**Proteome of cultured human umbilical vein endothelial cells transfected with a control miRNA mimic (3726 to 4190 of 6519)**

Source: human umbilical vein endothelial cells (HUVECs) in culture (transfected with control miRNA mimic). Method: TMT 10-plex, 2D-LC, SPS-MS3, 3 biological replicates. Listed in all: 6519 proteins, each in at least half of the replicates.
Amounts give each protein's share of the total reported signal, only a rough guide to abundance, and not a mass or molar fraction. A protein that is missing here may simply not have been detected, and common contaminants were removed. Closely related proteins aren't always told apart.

| gene | protein name | amount (ppm) |
| --- | --- | --- |
| KIAA1671 | Uncharacterized protein KIAA1671 | 16 |
| DNPEP | Aspartyl aminopeptidase | 16 |
| ATP6AP2 | Renin receptor | 16 |
| ASRGL1 | Isoaspartyl peptidase/L-asparaginase | 16 |
| SYNJ1 | Synaptojanin-1 | 16 |
| PPIG | Peptidyl-prolyl cis-trans isomerase G | 16 |
| PRKCD | Protein kinase C delta type | 16 |
| NLE1 | Notchless protein homolog 1 | 16 |
| SLC39A14 | Metal cation symporter ZIP14 | 16 |
| TBC1D23 | TBC1 domain family member 23 | 16 |
| VPS37B | Vacuolar protein sorting-associated protein 37B | 16 |
| TIMMDC1 | Complex I assembly factor TIMMDC1, mitochondrial | 16 |
| ORC4 | Origin recognition complex subunit 4 | 16 |
| GALK2 | N-acetylgalactosamine kinase | 16 |
| PPP1CC | Serine/threonine-protein phosphatase PP1-gamma catalytic subunit | 16 |
| TNRC6B | Trinucleotide repeat-containing gene 6B protein | 16 |
| AP1S2 | AP-1 complex subunit sigma-2 | 16 |
| RBM42 | RNA-binding protein 42 | 15 |
| TNFAIP8L3 | Tumor necrosis factor alpha-induced protein 8-like protein 3 | 15 |
| KATNB1 | Katanin p80 WD40 repeat-containing subunit B1 | 15 |
| SHOC2 | Leucine-rich repeat protein SHOC-2 | 15 |
| FGF2 | Fibroblast growth factor 2 | 15 |
| BABAM1 | BRISC and BRCA1-A complex member 1 | 15 |
| ZNF649 | Zinc finger protein 649 | 15 |
| CLPTM1L | Lipid scramblase CLPTM1L | 15 |
| MAP4K2 | Mitogen-activated protein kinase kinase kinase kinase 2 | 15 |
| MRTFB | Myocardin-related transcription factor B | 15 |
| ATP6V0A2 | V-type proton ATPase 116 kDa subunit a 2 | 15 |
| SELENBP1 | Methanethiol oxidase | 15 |
| UBE4B | Ubiquitin conjugation factor E4 B | 15 |
| SEC11C | Signal peptidase complex catalytic subunit SEC11C | 15 |
| ABCB7 | Iron-sulfur clusters transporter ABCB7, mitochondrial | 15 |
| RETREG3 | Reticulophagy regulator 3 | 15 |
| C12orf57 | Protein C10 | 15 |
| TOE1 | Target of EGR1 protein 1 | 15 |
| UBE2Q1 | Ubiquitin-conjugating enzyme E2 Q1 | 15 |
| MPHOSPH6 | M-phase phosphoprotein 6 | 15 |
| EGFL6 | Epidermal growth factor-like protein 6 | 15 |
| RSRC2 | Arginine/serine-rich coiled-coil protein 2 | 15 |
| PRPF18 | Pre-mRNA-splicing factor 18 | 15 |
| THOC7 | THO complex subunit 7 | 15 |
| C5orf22 | UPF0489 protein C5orf22 | 15 |
| ARSB | Arylsulfatase B | 15 |
| CHPF2 | Chondroitin sulfate glucuronyltransferase | 15 |
| GEMIN4 | Gem-associated protein 4 | 15 |
| RAB9A | Ras-related protein Rab-9A | 15 |
| GNL2 | Nucleolar GTP-binding protein 2 | 15 |
| EIF1AD | Probable RNA-binding protein EIF1AD | 15 |
| GEMIN6 | Gem-associated protein 6 | 15 |
| PI4KB | Phosphatidylinositol 4-kinase beta | 15 |
| STK25 | Serine/threonine-protein kinase 25 | 15 |
| RRAGC | Ras-related GTP-binding protein C | 15 |
| GTF2F2 | General transcription factor IIF subunit 2 | 15 |
| MORF4L1 | Mortality factor 4-like protein 1 | 15 |
| TOMM6 | Mitochondrial import receptor subunit TOM6 homolog | 15 |
| NMNAT1 | Nicotinamide/nicotinic acid mononucleotide adenylyltransferase 1 | 15 |
| MFGE8 | Lactadherin | 15 |
| SCO2 | Protein SCO2 homolog, mitochondrial | 15 |
| NDUFC1 | NADH dehydrogenase [ubiquinone] 1 subunit C1, mitochondrial | 15 |
| PUM1 | Pumilio homolog 1 | 15 |
| WBP2 | WW domain-binding protein 2 | 15 |
| COIL | Coilin | 15 |
| NME4 | Nucleoside diphosphate kinase, mitochondrial | 15 |
| DGLUCY | D-glutamate cyclase, mitochondrial | 15 |
| BROX | BRO1 domain-containing protein BROX | 15 |
| INPP5D | Phosphatidylinositol 3,4,5-trisphosphate 5-phosphatase 1 | 15 |
| HYAL2 | Hyaluronidase-2 | 15 |
| DCTN5 | Dynactin subunit 5 | 15 |
| ZNF687 | Zinc finger protein 687 | 15 |
| RGCC | Regulator of cell cycle RGCC | 15 |
| ADISSP | Adipose-secreted signaling protein | 15 |
| ACSM3 | Acyl-coenzyme A synthetase ACSM3, mitochondrial | 15 |
| FBXL18 | F-box/LRR-repeat protein 18 | 15 |
| CCDC18 | Coiled-coil domain-containing protein 18 | 15 |
| PRKCI | Protein kinase C iota type | 15 |
| ESM1 | Endothelial cell-specific molecule 1 | 15 |
| RTF2 | Replication termination factor 2 | 15 |
| COL6A1 | Collagen alpha-1(VI) chain | 15 |
| CLCN7 | H(+)/Cl(-) exchange transporter 7 | 15 |
| GPX7 | Glutathione peroxidase 7 | 15 |
| NOL9 | Polynucleotide 5'-hydroxyl-kinase NOL9 | 15 |
| RPP38 | Ribonuclease P protein subunit p38 | 15 |
| FUCA2 | Plasma alpha-L-fucosidase | 15 |
| HMGN5 | High mobility group nucleosome-binding domain-containing protein 5 | 15 |
| VTI1A | Vesicle transport through interaction with t-SNAREs homolog 1A | 15 |
| DHX57 | Putative ATP-dependent RNA helicase DHX57 | 15 |
| MYCT1 | Myc target protein 1 | 15 |
| NEK6 | Serine/threonine-protein kinase Nek6 | 15 |
| VWA8 | von Willebrand factor A domain-containing protein 8 | 14 |
| MAP2K3 | Dual specificity mitogen-activated protein kinase kinase 3 | 14 |
| PIH1D1 | PIH1 domain-containing protein 1 | 14 |
| EXOG | Nuclease EXOG, mitochondrial | 14 |
| AFM | Afamin | 14 |
| UBR1 | E3 ubiquitin-protein ligase UBR1 | 14 |
| ZWILCH | Protein zwilch homolog | 14 |
| COX7A2L | Cytochrome c oxidase subunit 7A2-like, mitochondrial | 14 |
| INPP5K | Inositol polyphosphate 5-phosphatase K | 14 |
| MTCH1 | Mitochondrial carrier homolog 1 | 14 |
| CAMLG | Guided entry of tail-anchored proteins factor CAMLG | 14 |
| LYN | Tyrosine-protein kinase Lyn | 14 |
| TPRG1L | Tumor protein p63-regulated gene 1-like protein | 14 |
| MTARC2 | Mitochondrial amidoxime reducing component 2 | 14 |
| YTHDF1 | YTH domain-containing family protein 1 | 14 |
| FBXO7 | F-box only protein 7 | 14 |
| STAMBP | STAM-binding protein | 14 |
| TJAP1 | Tight junction-associated protein 1 | 14 |
| DDHD2 | Triacylglycerol hydrolase DDHD2 | 14 |
| CCDC43 | Coiled-coil domain-containing protein 43 | 14 |
| AKAP17A | A-kinase anchor protein 17A | 14 |
| SEL1L | Protein sel-1 homolog 1 | 14 |
| ATP2B1 | Plasma membrane calcium-transporting ATPase 1 | 14 |
| CCDC13 | Coiled-coil domain-containing protein 13 | 14 |
| GIMAP1 | GTPase IMAP family member 1 | 14 |
| ITM2B | Integral membrane protein 2B | 14 |
| SUSD5 | Sushi domain-containing protein 5 | 14 |
| SCFD2 | Sec1 family domain-containing protein 2 | 14 |
| KIDINS220 | Kinase D-interacting substrate of 220 kDa | 14 |
| NDUFB1 | NADH dehydrogenase [ubiquinone] 1 beta subcomplex subunit 1 | 14 |
| NRAS | GTPase NRas | 14 |
| NOL8 | Nucleolar protein 8 | 14 |
| TMEM209 | Transmembrane protein 209 | 14 |
| STK39 | STE20/SPS1-related proline-alanine-rich protein kinase | 14 |
| KIAA1143 | Uncharacterized protein KIAA1143 | 14 |
| TXNDC2 | Thioredoxin domain-containing protein 2 | 14 |
| GSTZ1 | Maleylacetoacetate isomerase | 14 |
| RALGAPB | Ral GTPase-activating protein subunit beta | 14 |
| LNPK | Endoplasmic reticulum junction formation protein lunapark | 14 |
| SELENOM | Selenoprotein M | 14 |
| DPF2 | Zinc finger protein ubi-d4 | 14 |
| MVK | Mevalonate kinase | 14 |
| TSC22D4 | TSC22 domain family protein 4 | 14 |
| STX8 | Syntaxin-8 | 14 |
| NUMB | Protein numb homolog | 14 |
| SMARCB1 | SWI/SNF-related matrix-associated actin-dependent regulator of chromatin subfamily B member 1 | 14 |
| RTL8C | Retrotransposon Gag-like protein 8C | 14 |
| LIMD2 | LIM domain-containing protein 2 | 14 |
| JCAD | Junctional cadherin 5-associated protein | 14 |
| SLC12A4 | Solute carrier family 12 member 4 | 14 |
| PRCC | Proline-rich protein PRCC | 14 |
| AKR7A2 | Aflatoxin B1 aldehyde reductase member 2 | 14 |
| VAMP8 | Vesicle-associated membrane protein 8 | 14 |
| LGMN | Legumain | 14 |
| ANKHD1 | Ankyrin repeat and KH domain-containing protein 1 | 14 |
| AAGAB | Alpha- and gamma-adaptin-binding protein p34 | 14 |
| MITD1 | MIT domain-containing protein 1 | 14 |
| SLC17A5 | Sialin | 14 |
| RHOT2 | Mitochondrial Rho GTPase 2 | 14 |
| BAG1 | BAG family molecular chaperone regulator 1 | 14 |
| NR2F2 | COUP transcription factor 2 | 14 |
| HTR2C | 5-hydroxytryptamine receptor 2C | 14 |
| UEVLD | Ubiquitin-conjugating enzyme E2 variant 3 | 14 |
| SYNGR2 | Synaptogyrin-2 | 14 |
| PLIN2 | Perilipin-2 | 14 |
| FOXRED1 | FAD-dependent oxidoreductase domain-containing protein 1 | 14 |
| TRIM56 | E3 ubiquitin-protein ligase TRIM56 | 14 |
| TMEM230 | Transmembrane protein 230 | 14 |
| GCSH | Glycine cleavage system H protein, mitochondrial | 14 |
| GOLGA5 | Golgin subfamily A member 5 | 14 |
| GGA3 | ADP-ribosylation factor-binding protein GGA3 | 14 |
| MYL9 | Myosin regulatory light polypeptide 9 | 14 |
| NCOA7 | Nuclear receptor coactivator 7 | 14 |
| MAFF | Transcription factor MafF | 14 |
| PI4KA | Phosphatidylinositol 4-kinase alpha | 14 |
| RHOJ | Rho-related GTP-binding protein RhoJ | 14 |
| COASY | Bifunctional coenzyme A synthase | 14 |
| MTMR9 | Myotubularin-related protein 9 | 14 |
| ZDBF2 | DBF4-type zinc finger-containing protein 2 | 14 |
| GPAA1 | GPI-anchor transamidase component GPAA1 | 14 |
| TMCO1 | Calcium load-activated calcium channel | 14 |
| CD163L1 | Scavenger receptor cysteine-rich type 1 protein M160 | 14 |
| MPDZ | Multiple PDZ domain protein | 14 |
| GTF2E2 | Transcription initiation factor IIE subunit beta | 14 |
| RAB3D | Ras-related protein Rab-3D | 14 |
| MMAB | Corrinoid adenosyltransferase MMAB | 14 |
| STXBP4 | Syntaxin-binding protein 4 | 13 |
| COL1A1 | Collagen alpha-1(I) chain | 13 |
| NDUFAF1 | Complex I intermediate-associated protein 30, mitochondrial | 13 |
| BMPR2 | Bone morphogenetic protein receptor type-2 | 13 |
| TMEM263 | Transmembrane protein 263 | 13 |
| APTX | Aprataxin | 13 |
| RRP36 | Ribosomal RNA processing protein 36 homolog | 13 |
| FUNDC2 | FUN14 domain-containing protein 2 | 13 |
| COMMD7 | COMM domain-containing protein 7 | 13 |
| FAM241A | Uncharacterized protein FAM241A | 13 |
| IMP4 | U3 small nucleolar ribonucleoprotein protein IMP4 | 13 |
| OXSM | 3-oxoacyl-[acyl-carrier-protein] synthase, mitochondrial | 13 |
| DLG5 | Disks large homolog 5 | 13 |
| DICER1 | Endoribonuclease Dicer | 13 |
| EIF4ENIF1 | Eukaryotic translation initiation factor 4E transporter | 13 |
| LIN7C | Protein lin-7 homolog C | 13 |
| OSBPL11 | Oxysterol-binding protein-related protein 11 | 13 |
| KATNAL1 | Katanin p60 ATPase-containing subunit A-like 1 | 13 |
| FNTB | Protein farnesyltransferase subunit beta | 13 |
| RAB4A | Ras-related protein Rab-4A | 13 |
| DIRAS3 | GTP-binding protein Di-Ras3 | 13 |
| GOLPH3 | Golgi phosphoprotein 3 | 13 |
| APOD | Apolipoprotein D | 13 |
| WRN | Bifunctional 3'-5' exonuclease/ATP-dependent helicase WRN | 13 |
| PRPF38A | Pre-mRNA-splicing factor 38A | 13 |
| DBR1 | Lariat debranching enzyme | 13 |
| SNRPD1 | Small nuclear ribonucleoprotein Sm D1 | 13 |
| ABHD16A | Phosphatidylserine lipase ABHD16A | 13 |
| GGPS1 | Geranylgeranyl pyrophosphate synthase | 13 |
| DCUN1D5 | DCN1-like protein 5 | 13 |
| MCC | Colorectal mutant cancer protein | 13 |
| NOL4L | Nucleolar protein 4-like | 13 |
| MTIF3 | Translation initiation factor IF-3, mitochondrial | 13 |
| KIAA1755 | Uncharacterized protein KIAA1755 | 13 |
| USE1 | Vesicle transport protein USE1 | 13 |
| SPRYD4 | SPRY domain-containing protein 4 | 13 |
| TMCC3 | Transmembrane and coiled-coil domain protein 3 | 13 |
| TMEM168 | Transmembrane protein 168 | 13 |
| CACTIN | Splicing factor Cactin | 13 |
| FDFT1 | Squalene synthase | 13 |
| HDAC6 | Protein deacetylase HDAC6 | 13 |
| TMEM115 | Transmembrane protein 115 | 13 |
| SMC6 | Structural maintenance of chromosomes protein 6 | 13 |
| CCDC90B | Coiled-coil domain-containing protein 90B, mitochondrial | 13 |
| WASF1 | Actin-binding protein WASF1 | 13 |
| RNASET2 | Ribonuclease T2 | 13 |
| TRAPPC1 | Trafficking protein particle complex subunit 1 | 13 |
| KMT2D | Histone-lysine N-methyltransferase 2D | 13 |
| MAN2B2 | Epididymis-specific alpha-mannosidase | 13 |
| MRPL43 | Large ribosomal subunit protein mL43 | 13 |
| MTMR12 | Myotubularin-related protein 12 | 13 |
| CTSL | Procathepsin L | 13 |
| KAT2B | Histone acetyltransferase KAT2B | 13 |
| TBC1D2 | TBC1 domain family member 2A | 13 |
| EXOSC7 | Exosome complex component RRP42 | 13 |
| GMEB1 | Glucocorticoid modulatory element-binding protein 1 | 13 |
| EXOSC8 | Exosome complex component RRP43 | 13 |
| FAM227A | Protein FAM227A | 13 |
| PPP1R11 | E3 ubiquitin-protein ligase PPP1R11 | 13 |
| TMEM245 | Transmembrane protein 245 | 13 |
| DHX8 | ATP-dependent RNA helicase DHX8 | 13 |
| PUS1 | Pseudouridylate synthase 1 homolog | 13 |
| SCAF8 | SR-related and CTD-associated factor 8 | 13 |
| JAM3 | Junctional adhesion molecule C | 13 |
| PDGFB | Platelet-derived growth factor subunit B | 13 |
| JAGN1 | Protein jagunal homolog 1 | 13 |
| NDUFB3 | NADH dehydrogenase [ubiquinone] 1 beta subcomplex subunit 3 | 13 |
| KIN | DNA/RNA-binding protein KIN17 | 13 |
| ATG12 | Ubiquitin-like protein ATG12 | 13 |
| APOOL | MICOS complex subunit MIC27 | 13 |
| DLL3 | Delta-like protein 3 | 13 |
| PLCG2 | 1-phosphatidylinositol 4,5-bisphosphate phosphodiesterase gamma-2 | 13 |
| HMGN3 | High mobility group nucleosome-binding domain-containing protein 3 | 13 |
| SCARB1 | Scavenger receptor class B member 1 | 13 |
| POLR2K | DNA-directed RNA polymerases I, II, and III subunit RPABC4 | 13 |
| PBRM1 | Protein polybromo-1 | 13 |
| DNAJC16 | DnaJ homolog subfamily C member 16 | 13 |
| ACBD5 | Acyl-CoA-binding domain-containing protein 5 | 13 |
| PRKCH | Protein kinase C eta type | 13 |
| FAHD2A | Oxaloacetate tautomerase FAHD2A, mitochondrial | 13 |
| CAAP1 | Caspase activity and apoptosis inhibitor 1 | 13 |
| WDR4 | tRNA (guanine-N(7)-)-methyltransferase non-catalytic subunit WDR4 | 13 |
| XPO6 | Exportin-6 | 13 |
| UQCR10 | Cytochrome b-c1 complex subunit 9 | 13 |
| AFG2B | ATPase family gene 2 protein homolog B | 12 |
| TRIM24 | Transcription intermediary factor 1-alpha | 12 |
| PISD | Phosphatidylserine decarboxylase proenzyme, mitochondrial | 12 |
| SYNE3 | Nesprin-3 | 12 |
| THADA | tRNA (32-2'-O)-methyltransferase regulator THADA | 12 |
| TRRAP | Transformation/transcription domain-associated protein | 12 |
| SIRT2 | NAD-dependent protein deacetylase sirtuin-2 | 12 |
| PDE4D | 3',5'-cyclic-AMP phosphodiesterase 4D | 12 |
| GPATCH4 | G patch domain-containing protein 4 | 12 |
| MAP3K7 | Mitogen-activated protein kinase kinase kinase 7 | 12 |
| PROS1 | Vitamin K-dependent protein S | 12 |
| ALDH1A3 | Retinaldehyde dehydrogenase 3 | 12 |
| VPS52 | Vacuolar protein sorting-associated protein 52 homolog | 12 |
| PRKAG1 | 5'-AMP-activated protein kinase subunit gamma-1 | 12 |
| SPC25 | Kinetochore protein Spc25 | 12 |
| CSNK1D | Casein kinase I isoform delta | 12 |
| RPL22L1 | Ribosomal protein eL22-like | 12 |
| BCKDHB | 2-oxoisovalerate dehydrogenase subunit beta, mitochondrial | 12 |
| LTV1 | Protein LTV1 homolog | 12 |
| VPS36 | Vacuolar protein-sorting-associated protein 36 | 12 |
| RANBP9 | Ran-binding protein 9 | 12 |
| TMEM167A | Protein kish-A | 12 |
| MRPS26 | Small ribosomal subunit protein mS26 | 12 |
| PREX1 | Phosphatidylinositol 3,4,5-trisphosphate-dependent Rac exchanger 1 protein | 12 |
| WBP4 | WW domain-binding protein 4 | 12 |
| YRDC | Threonylcarbamoyl-AMP synthase | 12 |
| SMURF2 | E3 ubiquitin-protein ligase SMURF2 | 12 |
| RARS2 | Probable arginine--tRNA ligase, mitochondrial | 12 |
| TMEM192 | Transmembrane protein 192 | 12 |
| NUDT16 | U8 snoRNA-decapping enzyme | 12 |
| GOLPH3L | Golgi phosphoprotein 3-like | 12 |
| STK26 | Serine/threonine-protein kinase 26 | 12 |
| CDH18 | Cadherin-18 | 12 |
| MKRN2 | E3 ubiquitin-protein ligase makorin-2 | 12 |
| INPP5A | Inositol polyphosphate-5-phosphatase A | 12 |
| TXNL4B | Thioredoxin-like protein 4B | 12 |
| TLCD3A | TLC domain-containing protein 3A | 12 |
| LIG4 | DNA ligase 4 | 12 |
| SH2D3C | SH2 domain-containing protein 3C | 12 |
| NFKBIA | NF-kappa-B inhibitor alpha | 12 |
| MRM3 | rRNA methyltransferase 3, mitochondrial | 12 |
| TOMM20 | Mitochondrial import receptor subunit TOM20 homolog | 12 |
| TPRKB | EKC/KEOPS complex subunit TPRKB | 12 |
| APBB2 | Amyloid beta precursor protein binding family B member 2 | 12 |
| DCAF13 | DDB1- and CUL4-associated factor 13 | 12 |
| TUSC2 | Tumor suppressor candidate 2 | 12 |
| DNASE1L1 | Deoxyribonuclease-1-like 1 | 12 |
| PRKAB2 | 5'-AMP-activated protein kinase subunit beta-2 | 12 |
| SZRD1 | SUZ RNA-binding domain-containing | 12 |
| SMC5 | Structural maintenance of chromosomes protein 5 | 12 |
| RAB33B | Ras-related protein Rab-33B | 12 |
| RHBDD2 | Rhomboid domain-containing protein 2 | 12 |
| TRIM3 | Tripartite motif-containing protein 3 | 12 |
| DESI1 | Desumoylating isopeptidase 1 | 12 |
| SNX8 | Sorting nexin-8 | 12 |
| SMAD4 | Mothers against decapentaplegic homolog 4 | 12 |
| MARCHF5 | E3 ubiquitin-protein ligase MARCHF5 | 12 |
| SUMO2 | Small ubiquitin-related modifier 2 | 12 |
| NDUFV3 | NADH dehydrogenase [ubiquinone] flavoprotein 3, mitochondrial | 12 |
| PRRC2B | Protein PRRC2B | 12 |
| DLGAP5 | Disks large-associated protein 5 | 12 |
| PIK3R1 | Phosphatidylinositol 3-kinase regulatory subunit alpha | 12 |
| TBC1D2B | TBC1 domain family member 2B | 12 |
| MRPL30 | Large ribosomal subunit protein uL30m | 12 |
| LTBR | Tumor necrosis factor receptor superfamily member 3 | 12 |
| B4GALT1 | Beta-1,4-galactosyltransferase 1 | 12 |
| SYNRG | Synergin gamma | 12 |
| EXT2 | Exostosin-2 | 12 |
| ZNF609 | Zinc finger protein 609 | 12 |
| DERL1 | Derlin-1 | 12 |
| TFB1M | Dimethyladenosine transferase 1, mitochondrial | 12 |
| PEAR1 | Platelet endothelial aggregation receptor 1 | 12 |
| CDC26 | Anaphase-promoting complex subunit CDC26 | 12 |
| TMED8 | Protein TMED8 | 12 |
| PBK | Lymphokine-activated killer T-cell-originated protein kinase | 12 |
| WAPL | Wings apart-like protein homolog | 12 |
| APAF1 | Apoptotic protease-activating factor 1 | 12 |
| IFIT3 | Interferon-induced protein with tetratricopeptide repeats 3 | 12 |
| SMTN | Smoothelin | 12 |
| LRCH3 | DISP complex protein LRCH3 | 12 |
| BCAS3 | BCAS3 microtubule associated cell migration factor | 12 |
| CYTIP | Cytohesin-interacting protein | 12 |
| RIF1 | Telomere-associated protein RIF1 | 12 |
| POLR1G | DNA-directed RNA polymerase I subunit RPA34 | 12 |
| TRAFD1 | TRAF-type zinc finger domain-containing protein 1 | 12 |
| MSI2 | RNA-binding protein Musashi homolog 2 | 12 |
| SELENOO | Protein adenylyltransferase SelO, mitochondrial | 12 |
| UBR2 | E3 ubiquitin-protein ligase UBR2 | 12 |
| ZEB1 | Zinc finger E-box-binding homeobox 1 | 12 |
| RAVER1 | Ribonucleoprotein PTB-binding 1 | 12 |
| CUSTOS | Protein CUSTOS | 12 |
| NME2P1 | Putative nucleoside diphosphate kinase | 12 |
| PPP2R5C | Serine/threonine-protein phosphatase 2A 56 kDa regulatory subunit gamma isoform | 12 |
| CNOT11 | CCR4-NOT transcription complex subunit 11 | 12 |
| SFSWAP | Splicing factor, suppressor of white-apricot homolog | 12 |
| TSPAN6 | Tetraspanin-6 | 12 |
| CDK9 | Cyclin-dependent kinase 9 | 12 |
| ARHGEF12 | Rho guanine nucleotide exchange factor 12 | 12 |
| CDK12 | Cyclin-dependent kinase 12 | 12 |
| CTDP1 | RNA polymerase II subunit A C-terminal domain phosphatase | 12 |
| ZC3HAV1L | Zinc finger CCCH-type antiviral protein 1-like | 11 |
| BCL7B | B-cell CLL/lymphoma 7 protein family member B | 11 |
| NCBP3 | Nuclear cap-binding protein subunit 3 | 11 |
| RABGAP1L | Rab GTPase-activating protein 1-like | 11 |
| DPYSL4 | Dihydropyrimidinase-related protein 4 | 11 |
| C1orf122 | Uncharacterized protein C1orf122 | 11 |
| GNE | Bifunctional UDP-N-acetylglucosamine 2-epimerase/N-acetylmannosamine kinase | 11 |
| AAR2 | Protein AAR2 homolog | 11 |
| ZNF618 | Zinc finger protein 618 | 11 |
| SMG9 | Nonsense-mediated mRNA decay factor SMG9 | 11 |
| BCKDK | Branched-chain alpha-ketoacid dehydrogenase kinase | 11 |
| CDKN2AIP | CDKN2A-interacting protein | 11 |
| LEO1 | RNA polymerase-associated protein LEO1 | 11 |
| MOB2 | MOB kinase activator 2 | 11 |
| MTHFS | 5-formyltetrahydrofolate cyclo-ligase | 11 |
| PACSIN3 | Protein kinase C and casein kinase substrate in neurons protein 3 | 11 |
| PPP6R1 | Serine/threonine-protein phosphatase 6 regulatory subunit 1 | 11 |
| ATG5 | Autophagy protein 5 | 11 |
| GON7 | EKC/KEOPS complex subunit GON7 | 11 |
| PKIA | cAMP-dependent protein kinase inhibitor alpha | 11 |
| GTF3C3 | General transcription factor 3C polypeptide 3 | 11 |
| BOLA3 | BolA-like protein 3 | 11 |
| EXD2 | Exonuclease 3'-5' domain-containing protein 2 | 11 |
| MGARP | Protein MGARP | 11 |
| ACADSB | Short/branched chain specific acyl-CoA dehydrogenase, mitochondrial | 11 |
| C1D | Nuclear nucleic acid-binding protein C1D | 11 |
| DHRS4 | Dehydrogenase/reductase SDR family member 4 | 11 |
| SYTL4 | Synaptotagmin-like protein 4 | 11 |
| PCBP3 | Poly(rC)-binding protein 3 | 11 |
| SLC44A1 | Choline transporter-like protein 1 | 11 |
| ZNF706 | Zinc finger protein 706 | 11 |
| SCAF11 | Protein SCAF11 | 11 |
| STX4 | Syntaxin-4 | 11 |
| LPCAT4 | Lysophospholipid acyltransferase LPCAT4 | 11 |
| UBTD1 | Ubiquitin domain-containing protein 1 | 11 |
| NME3 | Nucleoside diphosphate kinase 3 | 11 |
| GGA1 | ADP-ribosylation factor-binding protein GGA1 | 11 |
| THEM6 | Protein THEM6 | 11 |
| SNRNP27 | U4/U6.U5 small nuclear ribonucleoprotein 27 kDa protein | 11 |
| UQCRFS1 | Cytochrome b-c1 complex subunit Rieske, mitochondrial | 11 |
| TCEAL4 | Transcription elongation factor A protein-like 4 | 11 |
| NCOA4 | Nuclear receptor coactivator 4 | 11 |
| SHROOM2 | Protein Shroom2 | 11 |
| TRAF2 | TNF receptor-associated factor 2 | 11 |
| MEA1 | Male-enhanced antigen 1 | 11 |
| RNF149 | E3 ubiquitin-protein ligase RNF149 | 11 |
| WDR47 | WD repeat-containing protein 47 | 11 |
| NEDD1 | Protein NEDD1 | 11 |
| RPTOR | Regulatory-associated protein of mTOR | 11 |
| RFT1 | Man(5)GlcNAc(2)-PP-dolichol translocation protein RFT1 | 11 |
| MRPS11 | Small ribosomal subunit protein uS11m | 11 |
| ARMH3 | Armadillo-like helical domain-containing protein 3 | 11 |
| HMGCS1 | Hydroxymethylglutaryl-CoA synthase, cytoplasmic | 11 |
| RUFY2 | RUN and FYVE domain-containing protein 2 | 11 |
| SMYD5 | Protein-lysine N-trimethyltransferase SMYD5 | 11 |
| GOLGA1 | Golgin subfamily A member 1 | 11 |
| TENM3 | Teneurin-3 | 11 |
| CARD16 | Caspase recruitment domain-containing protein 16 | 11 |
| CEP131 | Centrosomal protein of 131 kDa | 11 |
| FAM20B | Glycosaminoglycan xylosylkinase | 11 |
| TSPAN3 | Tetraspanin-3 | 11 |
| TAP1 | Antigen peptide transporter 1 | 11 |
| MME | Neprilysin | 11 |
| YIF1B | Protein YIF1B | 11 |
| MT-ND4 | NADH-ubiquinone oxidoreductase chain 4 | 11 |
| LIX1L | LIX1-like protein | 11 |
| SLC30A1 | Proton-coupled zinc antiporter SLC30A1 | 11 |
| ARHGAP10 | Rho GTPase-activating protein 10 | 11 |
| KNOP1 | Lysine-rich nucleolar protein 1 | 11 |
| DAAM1 | Disheveled-associated activator of morphogenesis 1 | 11 |
| TMED1 | Transmembrane emp24 domain-containing protein 1 | 11 |
| CDKN2AIPNL | CDKN2AIP N-terminal-like protein | 11 |
| UQCRH | Cytochrome b-c1 complex subunit 6, mitochondrial | 11 |
| RIN2 | Ras and Rab interactor 2 | 11 |
| EXOSC3 | Exosome complex component RRP40 | 11 |
| MORF4L2 | Mortality factor 4-like protein 2 | 11 |
| IFI35 | Interferon-induced 35 kDa protein | 11 |
| MED1 | Mediator of RNA polymerase II transcription subunit 1 | 11 |
| SYPL1 | Synaptophysin-like protein 1 | 11 |
| COMMD5 | COMM domain-containing protein 5 | 11 |
| TMPRSS4 | Transmembrane protease serine 4 | 11 |
| SMYD3 | Histone-lysine N-methyltransferase SMYD3 | 11 |
| MGME1 | Mitochondrial genome maintenance exonuclease 1 | 11 |
| ZC3H11A | Zinc finger CCCH domain-containing protein 11A | 11 |
| TOX4 | TOX high mobility group box family member 4 | 11 |
| MAST4 | Microtubule-associated serine/threonine-protein kinase 4 | 11 |
| APPL1 | DCC-interacting protein 13-alpha | 11 |
| IGLL5 | Immunoglobulin lambda-like polypeptide 5 | 10 |
| MRPL18 | Large ribosomal subunit protein uL18m | 10 |
| APPL2 | DCC-interacting protein 13-beta | 10 |
| POP7 | Ribonuclease P protein subunit p20 | 10 |
| CLK3 | Dual specificity protein kinase CLK3 | 10 |
| TUT7 | Terminal uridylyltransferase 7 | 10 |
| SLC30A5 | Proton-coupled zinc antiporter SLC30A5 | 10 |
| H1-10 | Histone H1.10 | 10 |
| VMA22 | Vacuolar ATPase assembly protein VMA22 | 10 |
| MRPL35 | Large ribosomal subunit protein bL35m | 10 |
| ACVRL1 | Activin receptor type-1-like | 10 |
| ESF1 | ESF1 homolog | 10 |
| LIMD1 | LIM domain-containing protein 1 | 10 |
| SDC4 | Syndecan-4 | 10 |
| GRB10 | Growth factor receptor-bound protein 10 | 10 |
| CTU1 | Cytoplasmic tRNA 2-thiolation protein 1 | 10 |
| TMEM65 | Transmembrane protein 65 | 10 |
| ALG11 | GDP-Man:Man(3)GlcNAc(2)-PP-Dol alpha-1,2-mannosyltransferase | 10 |
| PDPK1 | 3-phosphoinositide-dependent protein kinase 1 | 10 |
| FLI1 | Friend leukemia integration 1 transcription factor | 10 |